# Chlorocebus sabaeus PRC1 Protein regulator of cytokinesis 1

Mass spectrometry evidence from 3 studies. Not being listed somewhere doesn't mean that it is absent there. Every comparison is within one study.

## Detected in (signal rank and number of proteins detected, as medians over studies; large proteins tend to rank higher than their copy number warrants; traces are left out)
• COS-7 cells | #1600 of 7900 (1 study)
• Vero E6 cells | #3400 of 6100 (1 study)
• Vero E6 cells (Chlorocebus sabaeus with Severe acute respiratory syndrome coronavirus 2) | #3200 of 5200 (2 studies, 2400 to 4100)

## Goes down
• Vero E6 African green monkey kidney cells; SARS-CoV-2 infection (24 h) vs mock: 1.5x (n=3)